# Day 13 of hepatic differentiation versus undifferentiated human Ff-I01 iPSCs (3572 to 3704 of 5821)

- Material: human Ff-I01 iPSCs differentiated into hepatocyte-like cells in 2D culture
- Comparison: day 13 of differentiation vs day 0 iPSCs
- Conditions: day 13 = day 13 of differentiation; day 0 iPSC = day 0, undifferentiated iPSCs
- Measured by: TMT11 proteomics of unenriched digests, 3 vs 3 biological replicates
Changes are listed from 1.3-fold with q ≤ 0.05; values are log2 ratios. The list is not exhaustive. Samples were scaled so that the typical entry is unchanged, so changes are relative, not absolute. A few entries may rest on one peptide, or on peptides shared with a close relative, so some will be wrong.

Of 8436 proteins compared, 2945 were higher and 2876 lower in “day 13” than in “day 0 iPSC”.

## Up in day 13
{"gene": "WFIKKN1", "log2_ratio": "+1.2", "replicates_agreeing": "3/3"}
{"gene": "TACO1", "log2_ratio": "+1.2", "replicates_agreeing": "3/3"}
{"gene": "GPX7", "log2_ratio": "+1.2", "replicates_agreeing": "3/3"}
{"gene": "CRIP1", "log2_ratio": "+1.2", "replicates_agreeing": "3/3"}
{"gene": "MRPS21", "log2_ratio": "+1.2", "replicates_agreeing": "3/3"}
{"gene": "TMEM14C", "log2_ratio": "+1.2", "replicates_agreeing": "3/3"}
{"gene": "CHID1", "log2_ratio": "+1.2", "replicates_agreeing": "3/3"}
{"gene": "FHIP1B", "log2_ratio": "+1.2", "replicates_agreeing": "3/3"}
{"gene": "D2HGDH", "log2_ratio": "+1.2", "replicates_agreeing": "3/3"}
{"gene": "GOLGB1", "log2_ratio": "+1.2", "replicates_agreeing": "3/3"}
{"gene": "GRAMD1A", "log2_ratio": "+1.2", "replicates_agreeing": "3/3"}
{"gene": "RAB5B", "log2_ratio": "+1.2", "replicates_agreeing": "3/3"}
{"gene": "METTL9", "log2_ratio": "+1.2", "replicates_agreeing": "3/3"}
{"gene": "CARD19", "log2_ratio": "+1.2", "replicates_agreeing": "3/3"}
{"gene": "TYK2", "log2_ratio": "+1.2", "replicates_agreeing": "2/2"}
{"gene": "FAM136A", "log2_ratio": "+1.2", "replicates_agreeing": "3/3"}
{"gene": "ZSCAN22", "log2_ratio": "+1.2", "replicates_agreeing": "3/3"}
{"gene": "SCAMP4", "log2_ratio": "+1.2", "replicates_agreeing": "3/3"}
{"gene": "EMC3", "log2_ratio": "+1.2", "replicates_agreeing": "3/3"}
{"gene": "DNAJB12", "log2_ratio": "+1.2", "replicates_agreeing": "3/3"}
{"gene": "PDHB", "log2_ratio": "+1.2", "replicates_agreeing": "3/3"}
{"gene": "DEGS1", "log2_ratio": "+1.2", "replicates_agreeing": "3/3"}
{"gene": "RNASET2", "log2_ratio": "+1.2", "replicates_agreeing": "3/3"}
{"gene": "RETREG2", "log2_ratio": "+1.2", "replicates_agreeing": "3/3"}
{"gene": "SDR39U1", "log2_ratio": "+1.2", "replicates_agreeing": "3/3"}
{"gene": "KLF8", "log2_ratio": "+1.2", "replicates_agreeing": "3/3"}
{"gene": "RAB35", "log2_ratio": "+1.2", "replicates_agreeing": "3/3"}
{"gene": "PDIA3", "log2_ratio": "+1.2", "replicates_agreeing": "3/3"}
{"gene": "TMX2", "log2_ratio": "+1.2", "replicates_agreeing": "3/3"}
{"gene": "MTIF3", "log2_ratio": "+1.2", "replicates_agreeing": "3/3"}
{"gene": "MAL2", "log2_ratio": "+1.2", "replicates_agreeing": "3/3"}
{"gene": "RCN3", "log2_ratio": "+1.2", "replicates_agreeing": "3/3"}
{"gene": "CFB", "log2_ratio": "+1.2", "replicates_agreeing": "3/3"}
{"gene": "BSDC1", "log2_ratio": "+1.2", "replicates_agreeing": "3/3"}
{"gene": "SRSF12", "log2_ratio": "+1.2", "replicates_agreeing": "3/3"}
{"gene": "SNAP23", "log2_ratio": "+1.2", "replicates_agreeing": "3/3"}
{"gene": "SFXN1", "log2_ratio": "+1.2", "replicates_agreeing": "3/3"}
{"gene": "RBFA", "log2_ratio": "+1.2", "replicates_agreeing": "3/3"}
{"gene": "MTCH1", "log2_ratio": "+1.2", "replicates_agreeing": "3/3"}
{"gene": "SPPL3", "log2_ratio": "+1.2", "replicates_agreeing": "3/3"}
{"gene": "OGDH", "log2_ratio": "+1.2", "replicates_agreeing": "3/3"}
{"gene": "GHDC", "log2_ratio": "+1.2", "replicates_agreeing": "3/3"}
{"gene": "FAM83F", "log2_ratio": "+1.2", "replicates_agreeing": "3/3"}
{"gene": "FNDC1", "log2_ratio": "+1.2", "replicates_agreeing": "2/2"}
{"gene": "SLC35E1", "log2_ratio": "+1.2", "replicates_agreeing": "3/3"}
{"gene": "GPAM", "log2_ratio": "+1.2", "replicates_agreeing": "3/3"}
{"gene": "SEC11C", "log2_ratio": "+1.2", "replicates_agreeing": "2/2"}
{"gene": "GLYAT", "log2_ratio": "+1.2", "replicates_agreeing": "3/3"}
{"gene": "LAMTOR5", "log2_ratio": "+1.2", "replicates_agreeing": "3/3"}
{"gene": "ACAD9", "log2_ratio": "+1.2", "replicates_agreeing": "3/3"}
{"gene": "GORASP2", "log2_ratio": "+1.2", "replicates_agreeing": "3/3"}
{"gene": "SYS1", "log2_ratio": "+1.2", "replicates_agreeing": "2/2"}
{"gene": "COG3", "log2_ratio": "+1.2", "replicates_agreeing": "3/3"}
{"gene": "EPPK1", "log2_ratio": "+1.2", "replicates_agreeing": "3/3"}
{"gene": "ARHGAP39", "log2_ratio": "+1.2", "replicates_agreeing": "3/3"}
{"gene": "GREB1L", "log2_ratio": "+1.2", "replicates_agreeing": "3/3"}
{"gene": "SLC38A9", "log2_ratio": "+1.2", "replicates_agreeing": "3/3"}
{"gene": "TOMM70", "log2_ratio": "+1.2", "replicates_agreeing": "3/3"}
{"gene": "NUDT8", "log2_ratio": "+1.2", "replicates_agreeing": "3/3"}
{"gene": "PIP4P1", "log2_ratio": "+1.2", "replicates_agreeing": "3/3"}
{"gene": "CPNE8", "log2_ratio": "+1.2", "replicates_agreeing": "3/3"}
{"gene": "GOLPH3", "log2_ratio": "+1.2", "replicates_agreeing": "3/3"}
{"gene": "ISCA1", "log2_ratio": "+1.2", "replicates_agreeing": "3/3"}
{"gene": "S1PR2", "log2_ratio": "+1.2", "replicates_agreeing": "3/3"}
{"gene": "GLG1", "log2_ratio": "+1.2", "replicates_agreeing": "3/3"}
{"gene": "PLPP3", "log2_ratio": "+1.2", "replicates_agreeing": "3/3"}

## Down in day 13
{"gene_name": "SLC25A35", "log2_ratio": -0.9, "replicates_agreeing": "3/3"}
{"gene_name": "SART3", "log2_ratio": -0.9, "replicates_agreeing": "3/3"}
{"gene_name": "EIF2B1", "log2_ratio": -0.9, "replicates_agreeing": "3/3"}
{"gene_name": "ATM", "log2_ratio": -0.9, "replicates_agreeing": "3/3"}
{"gene_name": "NEK3", "log2_ratio": -0.9, "replicates_agreeing": "3/3"}
{"gene_name": "TUBGCP5", "log2_ratio": -0.9, "replicates_agreeing": "3/3"}
{"gene_name": "PEX5", "log2_ratio": -0.9, "replicates_agreeing": "3/3"}
{"gene_name": "RB1CC1", "log2_ratio": -0.9, "replicates_agreeing": "3/3"}
{"gene_name": "CD2BP2", "log2_ratio": -0.9, "replicates_agreeing": "3/3"}
{"gene_name": "BPGM", "log2_ratio": -0.9, "replicates_agreeing": "3/3"}
{"gene_name": "MYO5A", "log2_ratio": -0.9, "replicates_agreeing": "3/3"}
{"gene_name": "RAB3GAP2", "log2_ratio": -0.9, "replicates_agreeing": "3/3"}
{"gene_name": "USP14", "log2_ratio": -0.9, "replicates_agreeing": "3/3"}
{"gene_name": "ATG101", "log2_ratio": -0.9, "replicates_agreeing": "3/3"}
{"gene_name": "PRAG1", "log2_ratio": -0.9, "replicates_agreeing": "3/3"}
{"gene_name": "ST13", "log2_ratio": -0.9, "replicates_agreeing": "3/3"}
{"gene_name": "RPS3", "log2_ratio": -0.9, "replicates_agreeing": "3/3"}
{"gene_name": "DDX18", "log2_ratio": -0.9, "replicates_agreeing": "3/3"}
{"gene_name": "TUBB6", "log2_ratio": -0.9, "replicates_agreeing": "3/3"}
{"gene_name": "LAP3", "log2_ratio": -0.9, "replicates_agreeing": "3/3"}
{"gene_name": "FLAD1", "log2_ratio": -0.9, "replicates_agreeing": "3/3"}
{"gene_name": "HOMER1", "log2_ratio": -0.9, "replicates_agreeing": "3/3"}
{"gene_name": "NANP", "log2_ratio": -0.9, "replicates_agreeing": "3/3"}
{"gene_name": "SLC4A1AP", "log2_ratio": -0.9, "replicates_agreeing": "3/3"}
{"gene_name": "C15orf39", "log2_ratio": -0.9, "replicates_agreeing": "3/3"}
{"gene_name": "TPT1", "log2_ratio": -0.9, "replicates_agreeing": "3/3"}
{"gene_name": "OSTC", "log2_ratio": -0.9, "replicates_agreeing": "3/3"}
{"gene_name": "COMMD8", "log2_ratio": -0.9, "replicates_agreeing": "3/3"}
{"gene_name": "EIF4E", "log2_ratio": -0.9, "replicates_agreeing": "3/3"}
{"gene_name": "MOCS3", "log2_ratio": -0.9, "replicates_agreeing": "3/3"}
{"gene_name": "NMD3", "log2_ratio": -0.9, "replicates_agreeing": "3/3"}
{"gene_name": "RERE", "log2_ratio": -0.9, "replicates_agreeing": "3/3"}
{"gene_name": "ZCRB1", "log2_ratio": -0.9, "replicates_agreeing": "3/3"}
{"gene_name": "POC5", "log2_ratio": -0.9, "replicates_agreeing": "3/3"}
{"gene_name": "PGGT1B", "log2_ratio": -0.9, "replicates_agreeing": "3/3"}
{"gene_name": "NSMCE1", "log2_ratio": -0.9, "replicates_agreeing": "3/3"}
{"gene_name": "AAGAB", "log2_ratio": -0.9, "replicates_agreeing": "3/3"}
{"gene_name": "RBP1", "log2_ratio": -0.9, "replicates_agreeing": "3/3"}
{"gene_name": "ALF", "log2_ratio": -0.9, "replicates_agreeing": "3/3"}
{"gene_name": "ARID2", "log2_ratio": -0.9, "replicates_agreeing": "3/3"}
{"gene_name": "ANKRD52", "log2_ratio": -0.9, "replicates_agreeing": "3/3"}
{"gene_name": "DCUN1D1", "log2_ratio": -0.9, "replicates_agreeing": "3/3"}
{"gene_name": "USP7", "log2_ratio": -0.9, "replicates_agreeing": "3/3"}
{"gene_name": "PSMB6", "log2_ratio": -0.9, "replicates_agreeing": "3/3"}
{"gene_name": "GTPBP2", "log2_ratio": -0.9, "replicates_agreeing": "3/3"}
{"gene_name": "RCHY1", "log2_ratio": -0.9, "replicates_agreeing": "3/3"}
{"gene_name": "LIMD1", "log2_ratio": -0.9, "replicates_agreeing": "3/3"}
{"gene_name": "NPEPPS", "log2_ratio": -0.9, "replicates_agreeing": "3/3"}
{"gene_name": "SETX", "log2_ratio": -0.9, "replicates_agreeing": "3/3"}
{"gene_name": "AACS", "log2_ratio": -0.9, "replicates_agreeing": "3/3"}
{"gene_name": "RAB13", "log2_ratio": -0.9, "replicates_agreeing": "3/3"}
{"gene_name": "BRD7", "log2_ratio": -0.9, "replicates_agreeing": "3/3"}
{"gene_name": "LSM2", "log2_ratio": -0.9, "replicates_agreeing": "3/3"}
{"gene_name": "RPS2", "log2_ratio": -0.9, "replicates_agreeing": "3/3"}
{"gene_name": "PPM1J", "log2_ratio": -0.9, "replicates_agreeing": "3/3"}
{"gene_name": "CIAO1", "log2_ratio": -0.9, "replicates_agreeing": "3/3"}
{"gene_name": "ZHX2", "log2_ratio": -0.9, "replicates_agreeing": "3/3"}
{"gene_name": "MAP3K4", "log2_ratio": -0.9, "replicates_agreeing": "3/3"}
{"gene_name": "SNX21", "log2_ratio": -0.9, "replicates_agreeing": "3/3"}
{"gene_name": "AAAS", "log2_ratio": -0.9, "replicates_agreeing": "3/3"}
{"gene_name": "TNKS", "log2_ratio": -0.9, "replicates_agreeing": "3/3"}
{"gene_name": "EIF3D", "log2_ratio": -0.9, "replicates_agreeing": "3/3"}
{"gene_name": "AAMDC", "log2_ratio": -0.9, "replicates_agreeing": "3/3"}
{"gene_name": "KHDC4", "log2_ratio": -0.9, "replicates_agreeing": "3/3"}
{"gene_name": "UBAP2", "log2_ratio": -0.9, "replicates_agreeing": "3/3"}
{"gene_name": "HEATR1", "log2_ratio": -0.9, "replicates_agreeing": "3/3"}
{"gene_name": "USP24", "log2_ratio": -0.9, "replicates_agreeing": "3/3"}